Phospholipid scramblase (si:ch211-71m22.1), Danio rerio [A5WVT4]

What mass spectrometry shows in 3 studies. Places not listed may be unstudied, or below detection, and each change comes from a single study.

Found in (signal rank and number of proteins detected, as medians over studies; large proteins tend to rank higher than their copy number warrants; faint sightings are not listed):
* gastrointestinal tract | #220 of 1700 (1 study)
* sperm | #920 of 4700 (1 study)
* ventricle | #2900 of 5000 (1 study)